Title: Proteome of small extracellular vesicles from cultured mouse brain endothelial cells (rows 1–164 of 4946)

Cultured brain endothelial cells from mouse, the cells that line brain blood vessels and form the blood–brain barrier, release small extracellular vesicles into their medium. These vesicles were collected by ultracentrifugation and their proteins identified by label-free data-independent mass spectrometry. This page describes vesicles from untreated control cells.

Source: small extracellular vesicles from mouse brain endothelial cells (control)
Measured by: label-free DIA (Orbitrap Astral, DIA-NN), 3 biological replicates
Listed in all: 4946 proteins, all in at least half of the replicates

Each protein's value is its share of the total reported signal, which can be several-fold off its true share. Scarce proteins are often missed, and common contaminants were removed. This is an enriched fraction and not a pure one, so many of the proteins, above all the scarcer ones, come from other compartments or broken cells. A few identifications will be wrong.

1. Actb/Actg1 Actin, cytoplasmic 1 [P60710] [3.2%, usual location: cytoplasm and cytoskeleton]
2. Actbl2 Beta-actin-like protein 2 [Q8BFZ3] [2.5%, usual location: cytoplasm and cytoskeleton]
3. Dock1 Dedicator of cytokinesis protein 1 [Q8BUR4] [1.5%, usual location: cytoplasm and membrane]
4. Anxa2 Annexin A2 [P07356] [1.3%, usual location: secreted and extracellular space]
5. Cd63 CD63 antigen [P41731] [1.2%, usual location: cell membrane and lysosome]
6. Psmd11 26S proteasome non-ATPase regulatory subunit 11 [Q8BG32] [1.1%]
7. Urod Uroporphyrinogen decarboxylase [P70697] [1.1%, usual location: cytoplasm and cytosol]
8. Tubb6 Tubulin beta-6 chain [Q922F4] [0.88%, usual location: cytoplasm and cytoskeleton]
9. Ubb/Ubc Polyubiquitin-B [P0CG49] [0.79%, usual location: cytoplasm and nucleus]
10. Mfge8 Lactadherin [P21956] [0.7%, usual location: membrane and secreted]
11. Slc16a1 Monocarboxylate transporter 1 [P53986] [0.68%, usual location: cell membrane and basolateral cell membrane]
12. Gapdh Glyceraldehyde-3-phosphate dehydrogenase [P16858] [0.66%, usual location: cytoplasm and cytosol]
13. Eef1a1 Elongation factor 1-alpha 1 [P10126] [0.65%, usual location: cytoplasm and nucleus]
14. Ifitm3 Interferon-induced transmembrane protein 3 [Q9CQW9] [0.63%, usual location: cell membrane and late endosome membrane]
15. Ide Insulin-degrading enzyme [Q9JHR7] [0.6%, usual location: cytoplasm and cytosol]
16. Actn4 Alpha-actinin-4 [P57780] [0.56%, usual location: nucleus and cytoplasm]
17. Lgals3bp Galectin-3-binding protein [Q07797] [0.55%, usual location: secreted and extracellular space]
18. Tuba1c Tubulin alpha-1C chain [P68373] [0.54%, usual location: cytoplasm and cytoskeleton]
19. Tuba4a Tubulin alpha-4A chain [P68368] [0.52%, usual location: cytoplasm and cytoskeleton]
20. H2bc7/H2bc14/H2bc3/… Histone H2B type 1-F/J/L [P10853] [0.5%, usual location: nucleus and chromosome]
21. Plau Urokinase-type plasminogen activator [P06869] [0.49%, usual location: secreted]
22. Hsp90ab1 Heat shock protein HSP 90-beta [P11499] [0.47%, usual location: cytoplasm and melanosome]
23. Ywhae 14-3-3 protein epsilon [P62259] [0.45%, usual location: nucleus and cytoplasm]
24. Armc8 Armadillo repeat-containing protein 8 [Q9DBR3] [0.45%, usual location: nucleus and cytoplasm]
25. S100a6 Protein S100-A6 [P14069] [0.44%, usual location: nucleus and cytoplasm]
26. Tubb5 Tubulin beta-5 chain [P99024] [0.43%, usual location: cytoplasm and cytoskeleton]
27. C3 Complement C3 [P01027] [0.42%, usual location: secreted and cell surface]
28. Anxa1 Annexin A1 [P10107] [0.41%, usual location: nucleus and cytoplasm]
29. Ppia Peptidyl-prolyl cis-trans isomerase A [P17742] [0.41%, usual location: cytoplasm and secreted]
30. Hspa8 Heat shock cognate 71 kDa protein [P63017] [0.41%, usual location: cytoplasm and melanosome]
31. Cd81 CD81 antigen [P35762] [0.4%, usual location: cell membrane and basolateral cell membrane]
32. Fn1 Fibronectin [P11276] [0.4%, usual location: secreted and extracellular space]
33. Fasn Fatty acid synthase [P19096] [0.38%, usual location: cytoplasm and melanosome]
34. Pofut2 GDP-fucose protein O-fucosyltransferase 2 [Q8VHI3] [0.37%, usual location: endoplasmic reticulum and Golgi]
35. Anxa6 Annexin A6 [P14824] [0.36%, usual location: cytoplasm and melanosome]
36. Serpinh1 Serpin H1 [P19324] [0.36%, usual location: endoplasmic reticulum]
37. Stip1 Stress-induced-phosphoprotein 1 [Q60864] [0.36%, usual location: cytoplasm and nucleus]
38. Lgals1 Galectin-1 [P16045] [0.34%, usual location: secreted and extracellular space]
39. Sptan1 Spectrin alpha chain, non-erythrocytic 1 [P16546] [0.32%, usual location: cytoplasm and cytoskeleton]
40. Yars1 Tyrosine--tRNA ligase, cytoplasmic [Q91WQ3] [0.32%, usual location: cytoplasm and nucleus]
41. Cltc Clathrin heavy chain 1 [Q68FD5] [0.31%, usual location: cytoplasmic vesicle membrane and membrane]
42. Grpel1 GrpE protein homolog 1, mitochondrial [Q99LP6] [0.31%, usual location: mitochondrion]
43. Sdcbp Syntenin-1 [O08992] [0.31%, usual location: cell junction and focal adhesion]
44. Nherf1 Na(+)/H(+) exchange regulatory cofactor NHE-RF1 [P70441] [0.31%, usual location: cytoplasm and apical cell membrane]
45. Fam50a Protein FAM50A [Q9WV03] [0.31%, usual location: nucleus]
46. Ahnak AHNAK nucleoprotein [E9Q616] [0.29%]
47. S100a11 Protein S100-A11 [P50543] [0.29%, usual location: cytoplasm and nucleus]
48. Abce1 ATP-binding cassette sub-family E member 1 [P61222] [0.29%, usual location: cytoplasm and mitochondrion]
49. Hsp90b1 Endoplasmin [P08113] [0.29%, usual location: endoplasmic reticulum and sarcoplasmic reticulum lumen]
50. Itgb1 Integrin beta-1 [P09055] [0.28%, usual location: cell membrane and cell projection]
51. Anxa5 Annexin A5 [P48036] [0.28%]
52. Tubb1 Tubulin beta-1 chain [A2AQ07] [0.28%, usual location: cytoplasm and cytoskeleton]
53. Cobll1 Cordon-bleu protein-like 1 [Q3UMF0] [0.28%]
54. Pkm Pyruvate kinase PKM [P52480] [0.27%, usual location: cytoplasm and nucleus]
55. Cdk1 Cyclin-dependent kinase 1 [P11440] [0.27%, usual location: nucleus and cytoplasm]
56. Rps6ka3 Ribosomal protein S6 kinase alpha-3 [P18654] [0.27%, usual location: nucleus and cytoplasm]
57. Vcam1 Vascular cell adhesion protein 1 [P29533] [0.27%, usual location: cell membrane and secreted]
58. S100a10 Protein S100-A10 [P08207] [0.27%]
59. Serpinf1 Pigment epithelium-derived factor [P97298] [0.25%, usual location: secreted and melanosome]
60. Alyref THO complex subunit 4 [O08583] [0.24%, usual location: nucleus and cytoplasm]
61. Galnt1 Polypeptide N-acetylgalactosaminyltransferase 1 [O08912] [0.24%, usual location: Golgi and secreted]
62. Hspa5 Endoplasmic reticulum chaperone BiP [P20029] [0.24%, usual location: endoplasmic reticulum and melanosome]
63. Gsn Gelsolin [P13020] [0.24%, usual location: cytoplasm and cytoskeleton]
64. Colgalt1 Procollagen galactosyltransferase 1 [Q8K297] [0.23%, usual location: endoplasmic reticulum]
65. Aldoa Fructose-bisphosphate aldolase A [P05064] [0.23%, usual location: cytoplasm and myofibril]
66. Ran GTP-binding nuclear protein Ran [P62827] [0.23%, usual location: nucleus and cytoplasm]
67. Flnb Filamin-B [Q80X90] [0.23%, usual location: cytoplasm and cell cortex]
68. Msn Moesin [P26041] [0.22%, usual location: cell membrane and cytoplasm]
69. Vcp Transitional endoplasmic reticulum ATPase [Q01853] [0.22%, usual location: cytoplasm and cytosol]
70. Pabpc1 Polyadenylate-binding protein 1 [P29341] [0.21%, usual location: cytoplasm and stress granule]
71. Hnrnpu Heterogeneous nuclear ribonucleoprotein U [Q8VEK3] [0.21%, usual location: nucleus and chromosome]
72. Q8C3W1 Uncharacterized protein C1orf198 homolog [0.21%, usual location: cytoplasm]
73. Tapbp Tapasin [Q9R233] [0.21%, usual location: endoplasmic reticulum]
74. H4c1 Histone H4 [P62806] [0.2%, usual location: nucleus and chromosome]
75. Thbs1 Thrombospondin-1 [P35441] [0.2%, usual location: secreted and cell surface]
76. Dip2a Disco-interacting protein 2 homolog A [Q8BWT5] [0.2%, usual location: cell membrane and mitochondrion]
77. Prkacb cAMP-dependent protein kinase catalytic subunit beta [P68181] [0.19%, usual location: cytoplasm and cell membrane]
78. Ubr4 E3 ubiquitin-protein ligase UBR4 [A2AN08] [0.19%, usual location: cytoplasm and cytoskeleton]
79. H2ax Histone H2AX [P27661] [0.19%, usual location: nucleus and chromosome]
80. H3-5/H3c1/H3c2/… Histone H3.3C [P02301] [0.19%, usual location: nucleus and chromosome]
81. Mocs3 Adenylyltransferase and sulfurtransferase MOCS3 [A2BDX3] [0.19%, usual location: cytoplasm and cytosol]
82. Psma7 Proteasome subunit alpha type-7 [Q9Z2U0] [0.19%, usual location: cytoplasm and nucleus]
83. Prdx4 Peroxiredoxin-4 [O08807] [0.19%, usual location: cytoplasm and endoplasmic reticulum]
84. Pfn1 Profilin-1 [P62962] [0.18%, usual location: cytoplasm and cytoskeleton]
85. Cfl1 Cofilin-1 [P18760] [0.18%, usual location: nucleus and cytoplasm]
86. Mmp2 72 kDa type IV collagenase [P33434] [0.18%, usual location: secreted and extracellular space]
87. Igfbp3 Insulin-like growth factor-binding protein 3 [P47878] [0.18%, usual location: secreted]
88. Eprs1 Bifunctional glutamate/proline--tRNA ligase [Q8CGC7] [0.18%, usual location: cytoplasm and cytosol]
89. Cars1 Cysteine--tRNA ligase, cytoplasmic [Q9ER72] [0.18%, usual location: cytoplasm]
90. Eno1 Alpha-enolase [P17182] [0.17%, usual location: cytoplasm and cell membrane]
91. Ahnak2 AHNAK nucleoprotein 2 [A0A7N9VR94] [0.17%]
92. Mob1b/Mob1a MOB kinase activator 1B [Q8BPB0] [0.17%, usual location: cytoplasm and nucleus]
93. Imp4 U3 small nucleolar ribonucleoprotein protein IMP4 [Q8VHZ7] [0.17%, usual location: nucleus and nucleolus]
94. Cul2 Cullin-2 [Q9D4H8] [0.17%, usual location: nucleus]
95. Trrap Transformation/transcription domain-associated protein [Q80YV3] [0.17%, usual location: nucleus]
96. Usp5 Ubiquitin carboxyl-terminal hydrolase 5 [P56399] [0.17%, usual location: cytoplasm and stress granule]
97. Arf1 ADP-ribosylation factor 1 [P84078] [0.16%, usual location: Golgi and synapse]
98. Tfrc Transferrin receptor protein 1 [Q62351] [0.16%, usual location: cell membrane and melanosome]
99. Samhd1 Deoxynucleoside triphosphate triphosphohydrolase SAMHD1 [Q60710] [0.16%, usual location: nucleus and chromosome]
100. Arf5 ADP-ribosylation factor 5 [P84084] [0.16%, usual location: Golgi and cytoplasm]
101. Vim Vimentin [P20152] [0.16%, usual location: cytoplasm and cytoskeleton]
102. Prdx1 Peroxiredoxin-1 [P35700] [0.16%, usual location: cytoplasm]
103. Thoc3 THO complex subunit 3 [Q8VE80] [0.16%, usual location: nucleus]
104. Tmod3 Tropomodulin-3 [Q9JHJ0] [0.15%, usual location: cytoplasm and cytoskeleton]
105. Pabpc4 Polyadenylate-binding protein [Q6PHQ9] [0.15%]
106. Aldh18a1 Delta-1-pyrroline-5-carboxylate synthase [Q9Z110] [0.15%, usual location: mitochondrion]
107. Smc2 Structural maintenance of chromosomes protein 2 [Q8CG48] [0.15%, usual location: nucleus and cytoplasm]
108. Nhlrc2 NHL repeat-containing protein 2 [Q8BZW8] [0.14%, usual location: cytoplasm and cytosol]
109. Anxa7 Annexin A7 [Q07076] [0.14%]
110. Rtn4 Reticulon-4 [Q99P72] [0.14%, usual location: endoplasmic reticulum and cell membrane]
111. Vti1b Vesicle transport through interaction with t-SNAREs homolog 1B [O88384] [0.14%, usual location: early endosome membrane and late endosome membrane]
112. Gstm2 Glutathione S-transferase Mu 2 [P15626] [0.14%, usual location: cytoplasm]
113. Tspan6 Tetraspanin-6 [O70401] [0.14%, usual location: membrane]
114. Bst2 Bone marrow stromal antigen 2 [Q8R2Q8] [0.14%, usual location: Golgi and cell membrane]
115. Rab35 Ras-related protein Rab-35 [Q6PHN9] [0.14%, usual location: cell membrane and membrane]
116. Sh2b1 SH2B adapter protein 1 [Q91ZM2] [0.14%, usual location: cytoplasm and membrane]
117. Clic1 Chloride intracellular channel protein 1 [Q9Z1Q5] [0.14%, usual location: nucleus and cytoplasm]
118. Lamb1 Laminin subunit beta-1 [P02469] [0.14%, usual location: secreted and extracellular space]
119. Fus RNA-binding protein FUS [P56959] [0.14%, usual location: nucleus]
120. Psma1 Proteasome subunit alpha type-1 [Q9R1P4] [0.14%, usual location: cytoplasm and nucleus]
121. Strn4 Striatin-4 [P58404] [0.14%, usual location: cytoplasm and membrane]
122. Anxa3 Annexin A3 [O35639] [0.13%]
123. Rdx Radixin [P26043] [0.13%, usual location: cell membrane and cytoplasm]
124. Rtn3 Reticulon-3 [Q9ES97] [0.13%, usual location: endoplasmic reticulum and Golgi]
125. Nos3 Nitric oxide synthase 3 [P70313] [0.13%, usual location: membrane and caveola]
126. Rap1b Ras-related protein Rap-1b [Q99JI6] [0.13%, usual location: cell membrane and cytoplasm]
127. U2af1 Splicing factor U2AF 35 kDa subunit [Q9D883] [0.13%, usual location: nucleus]
128. Plcg1 1-phosphatidylinositol 4,5-bisphosphate phosphodiesterase gamma-1 [Q62077] [0.13%, usual location: cell projection and lamellipodium]
129. Gnas Guanine nucleotide-binding protein G(s) subunit alpha isoforms XLas [Q6R0H7] [0.13%, usual location: cell membrane and apical cell membrane]
130. Nme1 Nucleoside diphosphate kinase A [P15532] [0.13%, usual location: cytoplasm and nucleus]
131. Iqgap3 IQ motif containing GTPase activating protein 3 [F8VQ29] [0.13%]
132. Aldob Fructose-bisphosphate aldolase B [Q91Y97] [0.12%, usual location: cytoplasm and cytosol]
133. Gnb1 Guanine nucleotide-binding protein G(I)/G(S)/G(T) subunit beta-1 [P62874] [0.12%]
134. Eef2 Elongation factor 2 [P58252] [0.12%, usual location: cytoplasm and nucleus]
135. Ptk2 Focal adhesion kinase 1 [P34152] [0.12%, usual location: cell junction and focal adhesion]
136. Pgk1 Phosphoglycerate kinase 1 [P09411] [0.12%, usual location: cytoplasm and cytosol]
137. Tubb4a Tubulin beta-4A chain [Q9D6F9] [0.12%, usual location: cytoplasm and cytoskeleton]
138. Cd34 Hematopoietic progenitor cell antigen CD34 [Q64314] [0.12%, usual location: membrane]
139. Cct6a T-complex protein 1 subunit zeta [P80317] [0.12%, usual location: cytoplasm]
140. Ehd2 EH domain-containing protein 2 [Q8BH64] [0.12%, usual location: cell membrane and membrane]
141. Gdi2 Rab GDP dissociation inhibitor beta [Q61598] [0.12%, usual location: cytoplasm and membrane]
142. Uba1 Ubiquitin-like modifier-activating enzyme 1 [Q02053] [0.12%, usual location: cytoplasm and mitochondrion]
143. Prpf8 Pre-mRNA-processing-splicing factor 8 [Q99PV0] [0.12%, usual location: nucleus]
144. Msto1 Protein misato homolog 1 [Q2YDW2] [0.12%, usual location: mitochondrion and cytoplasm]
145. Upf1 Regulator of nonsense transcripts 1 [Q9EPU0] [0.12%, usual location: cytoplasm and p-body]
146. Cd9 CD9 antigen [P40240] [0.12%, usual location: cell membrane and membrane]
147. Psmc1 26S proteasome regulatory subunit 4 [P62192] [0.12%, usual location: cytoplasm and nucleus]
148. Sptbn1 Spectrin beta chain, non-erythrocytic 1 [Q62261] [0.12%, usual location: cytoplasm and cytoskeleton]
149. Nid1 Nidogen-1 [P10493] [0.12%, usual location: secreted and extracellular space]
150. Myof Myoferlin [Q69ZN7] [0.12%, usual location: cell membrane and nucleus]
151. Tspan9 Tetraspanin-9 [Q8BJU2] [0.11%, usual location: membrane]
152. Psmd1 26S proteasome non-ATPase regulatory subunit 1 [Q3TXS7] [0.11%]
153. Stat5a Signal transducer and activator of transcription 5A [P42230] [0.11%, usual location: cytoplasm and nucleus]
154. Dync1h1 Cytoplasmic dynein 1 heavy chain 1 [Q9JHU4] [0.11%, usual location: cytoplasm and cytoskeleton]
155. Xpo1 Exportin-1 [Q6P5F9] [0.11%, usual location: cytoplasm and nucleus]
156. Atp2b1 Plasma membrane calcium-transporting ATPase 1 [G5E829] [0.11%, usual location: cell membrane and basolateral cell membrane]
157. Rhoa Transforming protein RhoA [Q9QUI0] [0.11%, usual location: cell membrane and cytoplasm]
158. Aimp2 Aminoacyl tRNA synthase complex-interacting multifunctional protein 2 [Q8R010] [0.11%, usual location: cytoplasm and cytosol]
159. Cct3 T-complex protein 1 subunit gamma [P80318] [0.11%, usual location: cytoplasm]
160. Cct8 T-complex protein 1 subunit theta [P42932] [0.11%, usual location: cytoplasm and cytoskeleton]
161. Ywhaz 14-3-3 protein zeta/delta [P63101] [0.11%, usual location: cytoplasm and melanosome]
162. Col6a3 Collagen, type VI, alpha 3 [E9PWQ3] [0.1%]
163. Inppl1 Phosphatidylinositol 3,4,5-trisphosphate 5-phosphatase 2 [Q6P549] [0.1%, usual location: cytoplasm and cytosol]
164. Mvp Major vault protein [Q9EQK5] [0.1%, usual location: cytoplasm and nucleus]

Classic small-vesicle markers rank high, including the tetraspanins CD63 and CD81, syntenin-1 and lactadherin, along with annexins, actin, tubulins and heat shock proteins. Complement C3 and fibronectin may partly come from the culture medium or co-sediment as soluble proteins, because ultracentrifuged pellets are not pure vesicles.